**Homo sapiens U2 snRNP-associated SURP motif-containing protein (U2SURP) (entries 1 to 237 of 948)**

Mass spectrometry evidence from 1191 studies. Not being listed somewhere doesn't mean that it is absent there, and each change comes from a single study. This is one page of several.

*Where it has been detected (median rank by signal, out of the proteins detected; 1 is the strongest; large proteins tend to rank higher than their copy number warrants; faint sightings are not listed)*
- OV231 cells [rank 220 of 7200 (1 study)]
- D283 Med cells [rank 270 of 9600 (1 study)]
- HEL cells [rank 220 of 5500 (1 study)]
- VM-Cub-1 cells [rank 150 of 2400 (1 study)]
- lymphoma cell lines [rank 310 of 9100 (1 study)]
- PEO1 cells [rank 300 of 6300 (1 study)]
- HBLAK cells [rank 190 of 2400 (1 study)]
- K029A cells [rank 330 of 6600 (1 study)]
- Flp-In T-REx 293 cells [rank 380 of 8300 (1 study)]
- SEM cells [rank 390 of 8100 (1 study)]
- LM2 cells [rank 410 of 7400 (1 study)]
- Mast97 cells [rank 450 of 8700 (1 study)]
- MAST109 cells [rank 450 of 8700 (1 study)]
- NALM-6 cells [rank 430 of 8100 (1 study)]
- RC-K8 cells [rank 440 of 7800 (1 study)]
- LNCaP AI cells [rank 410 of 6700 (1 study)]
- acute myeloid leukemia cells [rank 330 of 4300 (1 study)]
- OVCAR-3 cells [rank 470 of 8700 (2 studies, 250 to 690)]
- RD cells (Homo sapiens with Enterovirus A71) [rank 260 of 2600 (1 study)]
- SW1710 cells [rank 270 of 2500 (1 study)]
- HLE-B3 cells [rank 370 of 4600 (1 study)]
- KCNR cells [rank 520 of 8700 (1 study)]
- embryoid bodies [rank 480 of 7200 (1 study)]
- MDA-MB-231-LM2 cells [rank 430 of 5600 (1 study)]
- 1321N1 cells [rank 600 of 11000 (1 study)]
- KYSE-270 cells [rank 540 of 8300 (1 study)]
- NCI-H660 cells [rank 590 of 9500 (1 study)]
- OV81.2 cells [rank 520 of 7200 (1 study)]
- iPSC-derived neural cells [rank 570 of 8300 (1 study)]
- KBM-7 cells [rank 550 of 7500 (1 study)]
- 293T cells (Homo sapiens with Severe acute respiratory syndrome coronavirus 2) [rank 580 of 7600 (1 study)]
- OCI-Ly1 cells [rank 590 of 7900 (1 study)]
- LS180 cells [rank 700 of 11000 (1 study)]
- pheochromocytoma cells [rank 410 of 3600 (1 study)]
- MEL202 R625G-DEG cells [rank 610 of 7900 (1 study)]
- N/TERT-1 keratinocytes [rank 570 of 6900 (1 study)]
- transplanted colon organoids [rank 480 of 4700 (1 study)]
- TEX cells [rank 580 of 6800 (1 study)]
- embryonic stem cells [rank 600 of 7100 (6 studies, 310 to 1700)]
- RH36 cells [rank 480 of 4300 (1 study)]
- Huh1 cells [rank 560 of 5900 (2 studies, 530 to 600)]
- peripheral blood AML blasts [rank 550 of 5500 (1 study)]
- urothelial tumoroids [rank 470 of 3800 (1 study)]
- A673 cells [rank 590 of 5900 (2 studies, 380 to 800)]
- GSC456 glioblastoma stem cells [rank 640 of 7000 (1 study)]
- TIG-3 cells [rank 630 of 6700 (1 study)]
- COR-L24 cells [rank 720 of 8500 (1 study)]
- cultured cancer cells [rank 730 of 8300 (1 study)]
- cervical squamous cell carcinoma cells [rank 640 of 6300 (1 study)]
- A2780 cells [rank 700 of 7300 (3 studies, 690 to 1500)]
- NCI-H1568 cells [rank 690 of 7200 (1 study)]
- ovarian clear cell carcinoma cells [rank 640 of 6100 (1 study)]
- HAP1 cells [rank 690 of 7000 (12 studies, middle half 560 to 990)]
- SW1463 cells [rank 760 of 8600 (1 study)]
- KM12 cells [rank 610 of 5500 (2 studies, 530 to 690)]
- intermediate monocytes [rank 530 of 4100 (1 study)]
- fibroblasts (Homo sapiens with Human betaherpesvirus 5) [rank 680 of 6900 (1 study)]
- Hep3B2.1-7 cells [rank 680 of 6600 (1 study)]
- glioma stem cells [rank 700 of 7000 (3 studies, 640 to 1600)]
- SET-2 cells [rank 640 of 5900 (1 study)]
- HEL92.1.7 cells [rank 640 of 5800 (1 study)]
- A549 cells (Homo sapiens with Human adenovirus C serotype 5) [rank 640 of 5600 (1 study)]
- SH-SY5Y cells [rank 730 of 7300 (14 studies, middle half 630 to 1300)]
- gastric cancer cell lines [rank 740 of 7500 (1 study)]
- RKO cells [rank 630 of 5200 (9 studies, middle half 610 to 1200)]
- KG-1 cells [rank 680 of 6000 (1 study)]
- SU.86.86 cells [rank 780 of 7900 (1 study)]
- BT-474 cells [rank 670 of 5800 (4 studies, 320 to 1400)]
- H460 cells [rank 610 of 4800 (2 studies, 480 to 740)]
- 1411H cells [rank 400 of 2100 (1 study)]
- UT-7 cells [rank 690 of 5900 (1 study)]
- VL-17A cells [rank 700 of 6100 (1 study)]
- MOLT-4 cells [rank 670 of 5600 (2 studies, 570 to 770)]
- NLF cells [rank 540 of 3600 (1 study)]
- KG-1a cells [rank 700 of 6000 (1 study)]
- RD cells [rank 800 of 7700 (2 studies, 800 to 810)]
- ME-1 cells [rank 690 of 5800 (1 study)]
- RS4;11 cells [rank 700 of 5800 (1 study)]
- U1 cells (Homo sapiens with Human immunodeficiency virus 1) [rank 750 of 6400 (1 study)]
- induced pluripotent stem cells [rank 780 of 7000 (20 studies, middle half 690 to 1000)]
- SNU-423 cells [rank 760 of 6600 (1 study)]
- medulloblastoma tumor [rank 860 of 8300 (1 study)]
- testis [rank 720 of 5700 (1 study)]
- articular chondrocytes [rank 810 of 7200 (1 study)]
- HaCaT cells (Homo sapiens with Human alphaherpesvirus 1) [rank 720 of 5800 (1 study)]
- cultured breast cell line [rank 800 of 6900 (1 study)]
- U937 cells [rank 700 of 5400 (6 studies, 590 to 1500)]
- A549 cells (Homo sapiens with Simian adenovirus Y25 with Severe acute respiratory syndrome coronavirus 2) [rank 770 of 6400 (1 study)]
- NT2 cells [rank 750 of 6100 (2 studies, 540 to 960)]
- MDA-MB-468 cells [rank 720 of 5600 (5 studies, 390 to 1100)]
- HT-29 cells [rank 820 of 7100 (6 studies, 510 to 1800)]
- Expi293F cells [rank 560 of 3400 (1 study)]
- ML-2 cells [rank 740 of 5800 (1 study)]
- EOL-1 cells [rank 740 of 5900 (1 study)]
- SF188 cells [rank 510 of 2800 (1 study)]
- SNU-C5 cells [rank 860 of 8000 (1 study)]
- SNU-C5 cells (Homo sapiens with Escherichia coli) [rank 930 of 9100 (1 study)]
- SIG-M5 cells [rank 740 of 5800 (1 study)]
- vertebra bone marrow [rank 720 of 5400 (1 study)]
- B cells [rank 690 of 4900 (2 studies, 490 to 880)]
- MEG-01 cells [rank 850 of 7300 (2 studies, 820 to 890)]
- CD34+ hematopoietic stem/progenitor cells [rank 830 of 7000 (1 study)]
- MM6 cells [rank 770 of 5900 (1 study)]
- 1BR3-hTERT cells [rank 860 of 7400 (1 study)]
- ALL-SIL cells [rank 580 of 3300 (1 study)]
- OCI-AML5 cells [rank 770 of 5900 (1 study)]
- T-REx-293 cells [rank 850 of 7100 (2 studies, 780 to 920)]
- JeKo-1 cells [rank 760 of 5500 (1 study)]
- iPSC-derived cardioids [rank 700 of 4600 (1 study)]
- neurons [rank 790 of 5800 (1 study)]
- NB1 cells [rank 950 of 8300 (2 studies, 790 to 1100)]
- Merkel cell carcinoma xenograft tumor (Homo sapiens with Mus musculus) [rank 1100 of 11000 (1 study)]
- SaOS-2 cells [rank 770 of 5400 (2 studies, 530 to 1000)]
- JJN-3 cells [rank 970 of 8400 (1 study)]
- T-ALL cells [rank 730 of 4800 (2 studies, 480 to 980)]
- stem cell-derived cerebral organoids [rank 790 of 5600 (1 study)]
- lymphoblastoid cells [rank 630 of 3600 (2 studies, 580 to 690)]
- Ewing sarcoma xenograft tumors (Homo sapiens with Mus musculus) [rank 790 of 5600 (1 study)]
- OMM2.3 cells [rank 610 of 3300 (1 study)]
- neural progenitor cells [rank 800 of 5700 (5 studies, 800 to 990)]
- neural stem cells [rank 980 of 8400 (2 studies, 820 to 1100)]
- HEK293T cells [rank 760 of 5100 (48 studies, middle half 540 to 1200)]
- urothelial tumor cells [rank 660 of 3700 (1 study)]
- double-positive cells [rank 820 of 5800 (1 study)]
- peripheral blood leukemia cells [rank 810 of 5600 (3 studies, 540 to 840)]
- Kasumi-1 cells [rank 720 of 4500 (3 studies, 610 to 890)]
- 293T cells [rank 800 of 5400 (2 studies, 650 to 950)]
- HSB-2 cells [rank 630 of 3300 (1 study)]
- SK-N-BE(2) cells (Homo sapiens with Human alphaherpesvirus 3) [rank 820 of 5600 (1 study)]
- cancer cell lines [rank 910 of 6900 (2 studies, 620 to 1200)]
- MCF7 and T47D cells [rank 940 of 7400 (1 study)]
- pelvis bone marrow [rank 810 of 5500 (1 study)]
- PSN1 cells [rank 1000 of 8900 (1 study)]
- PL-21 cells [rank 840 of 5700 (1 study)]
- CD4+CCR6+ T cells [rank 780 of 5000 (1 study)]
- Mono-Mac-6 cells [rank 860 of 6000 (1 study)]
- PEER cells [rank 650 of 3400 (1 study)]
- HSMM-C3 cells [rank 720 of 4100 (1 study)]
- HCT116 cells [rank 820 of 5300 (33 studies, middle half 600 to 1000)]
- PLB-985 cells [rank 870 of 5900 (1 study)]
- Ishikawa cells [rank 830 of 5400 (2 studies, 440 to 1200)]
- SQ20B cells [rank 640 of 3200 (1 study)]
- mammary xenograft tumor (Homo sapiens with Mus musculus) [rank 1000 of 8100 (1 study)]
- HD-MB03 cells [rank 750 of 4300 (2 studies, 630 to 860)]
- Huh7 cells (Homo sapiens with Severe acute respiratory syndrome coronavirus 2) [rank 870 of 5900 (2 studies, 670 to 1100)]
- MOLT-16 cells [rank 660 of 3400 (1 study)]
- medulloblastoma [rank 1000 of 7700 (2 studies, 840 to 1200)]
- ovarian tumor [rank 980 of 7300 (3 studies, 780 to 1700)]
- CCRF-CEM cells [rank 690 of 3600 (1 study)]
- tumor pericytes [rank 860 of 5600 (1 study)]
- Caco-2 cells (Homo sapiens with Severe acute respiratory syndrome coronavirus 2) [rank 820 of 5100 (4 studies, 730 to 1000)]
- VCaP cells [rank 910 of 6300 (2 studies, 630 to 1200)]
- KM12L4a cells [rank 860 of 5600 (1 study)]
- NBL-S cells [rank 720 of 3900 (1 study)]
- HPB-ALL cells [rank 660 of 3200 (1 study)]
- MV4-11 cells [rank 930 of 6300 (6 studies, 760 to 1200)]
- C-28/I2 cells [rank 720 of 3800 (1 study)]
- LOUCY cells [rank 710 of 3600 (1 study)]
- cholangiocytes [rank 1000 of 7500 (1 study)]
- CHME3 cells [rank 720 of 3800 (1 study)]
- A549-hACE2 cells [rank 960 of 6700 (1 study)]
- SW480 cells [rank 940 of 6500 (9 studies, middle half 620 to 1500)]
- A549-hACE2 cells (Homo sapiens with Severe acute respiratory syndrome coronavirus 2) [rank 960 of 6700 (1 study)]
- iPSC-derived cardiac cells [rank 970 of 6800 (1 study)]
- SD-1 cells [rank 890 of 5700 (1 study)]
- SK-MEL-28 cells [rank 980 of 7000 (2 studies, 900 to 1100)]
- SK-OV-3 cells [rank 780 of 4400 (4 studies, 330 to 2400)]
- colon goblet cells [rank 970 of 6800 (1 study)]
- iPSC-derived neuronal cells [rank 1000 of 7600 (1 study)]
- iPS cells [rank 690 of 3400 (5 studies, 520 to 1000)]
- peripheral blood leukocytes [rank 760 of 4100 (1 study)]
- TT cells [rank 1100 of 8100 (1 study)]
- A549-ACE2 cells [rank 900 of 5700 (3 studies, 750 to 1500)]
- OCI-AML2 cells [rank 860 of 5200 (2 studies, 810 to 920)]
- H1975 cells [rank 650 of 3000 (1 study)]
- pericytes (Homo sapiens with Human immunodeficiency virus 1 with Severe acute respiratory syndrome coronavirus 2) [rank 960 of 6500 (1 study)]
- P12-ICHIKAWA cells [rank 690 of 3300 (1 study)]
- SK-N-BE(2) cells [rank 970 of 6600 (2 studies, 710 to 1200)]
- HEK293 cells [rank 900 of 5500 (51 studies, middle half 680 to 1200)]
- A549-ACE2 cells (Homo sapiens with Severe acute respiratory syndrome coronavirus 2) [rank 910 of 5700 (3 studies, 780 to 1400)]
- Calu-3 cells [rank 1000 of 7400 (2 studies, 680 to 1400)]
- pericytes (Homo sapiens with Severe acute respiratory syndrome coronavirus 2) [rank 980 of 6500 (1 study)]
- lung adenocarcinoma cells [rank 1000 of 7100 (2 studies, 400 to 1600)]
- Hs 578T cells [rank 910 of 5600 (2 studies, 460 to 1400)]
- WaGa cells (Homo sapiens with Merkel cell polyomavirus) [rank 790 of 4200 (1 study)]
- pericytes [rank 990 of 6500 (1 study)]
- AML blasts [rank 880 of 5000 (1 study)]
- HT-1080 cells [rank 880 of 5000 (5 studies, 370 to 1800)]
- MOLM-13 cells [rank 860 of 4800 (4 studies, 640 to 1100)]
- SKM-1 cells [rank 960 of 6000 (1 study)]
- SK-BR-3 cells [rank 930 of 5600 (3 studies, 530 to 2100)]
- Caki-1 cells [rank 720 of 3400 (1 study)]
- U-87 MG cells [rank 1100 of 7400 (3 studies, 920 to 1300)]
- T2 cells [rank 860 of 4700 (1 study)]
- osteosarcoma cells [rank 1100 of 7100 (1 study)]
- JSQ-3 cells [rank 720 of 3300 (1 study)]
- NT2-D1 cells [rank 880 of 4800 (1 study)]
- T24 cells [rank 830 of 4400 (4 studies, 740 to 1600)]
- Burkitt lymphoma tumor [rank 890 of 4900 (1 study)]
- MFM223 and MDA-MB-231 cells [rank 1100 of 6900 (1 study)]
- ACH-3P cells [rank 650 of 2600 (1 study)]
- MDA-MB-435 cells [rank 580 of 2000 (1 study)]
- kidney tubular epithelial cells [rank 1200 of 9200 (1 study)]
- HPNE cells [rank 900 of 4900 (1 study)]
- A431/CCKBR cells [rank 760 of 3500 (1 study)]
- DLD-1 cells [rank 800 of 3800 (9 studies, middle half 760 to 1000)]
- H441 cells [rank 1100 of 7600 (3 studies, 670 to 1700)]
- Huh7 cells [rank 1100 of 7200 (11 studies, middle half 900 to 1400)]
- CHP-212 cells [rank 570 of 1900 (1 study)]
- UM-UC-3 cells [rank 840 of 4100 (2 studies, 280 to 1400)]
- OCI-AML3 cells [rank 860 of 4300 (3 studies, 740 to 1400)]
- proximal tubular epithelial cells [rank 1000 of 6400 (1 study)]
- trophectoderm-like cells [rank 1200 of 8600 (1 study)]
- 22Rv1 cells [rank 930 of 5100 (9 studies, middle half 760 to 1400)]
- trophoblast stem cells [rank 950 of 5200 (2 studies, 320 to 1600)]
- tumor interstitial fluid [rank 620 of 2200 (1 study)]
- RT-112 cells [rank 670 of 2600 (2 studies, 370 to 970)]
- MelJuSo cells [rank 940 of 5000 (2 studies, 840 to 1000)]
- MKL-1 cells (Homo sapiens with Merkel cell polyomavirus) [rank 830 of 3900 (1 study)]
- Jurkat cells [rank 990 of 5600 (19 studies, middle half 810 to 1100)]
- naive pluripotent stem cells [rank 870 of 4300 (1 study)]
- HMy2.C1R cells [rank 1200 of 7700 (1 study)]
- A-498 cells [rank 970 of 5300 (2 studies, 890 to 1100)]
- memory T cells [rank 990 of 5500 (1 study)]
- naive T cells [rank 980 of 5400 (1 study)]
- LS174T cells [rank 920 of 4700 (2 studies, 900 to 930)]
- PNT1A cells [rank 970 of 5300 (1 study)]
- NB4 cells [rank 940 of 4900 (2 studies, 720 to 1200)]
- NCI-H929 cells [rank 1200 of 8500 (1 study)]
- bone marrow plasma cells [rank 950 of 4900 (2 studies, 670 to 1200)]
- SK-MEL-147 cells [rank 1200 of 8000 (1 study)]
- HCC38 cells [rank 420 of 960 (1 study)]
- KMS-34 cells [rank 920 of 4700 (1 study)]
- SUM159PT cells [rank 1000 of 5600 (5 studies, 400 to 1400)]
- SNU-387 cells [rank 1100 of 6300 (2 studies, 750 to 1400)]
- hESC-derived organoids [rank 1100 of 7200 (1 study)]
- SW480 and SW620 cells [rank 820 of 3700 (1 study)]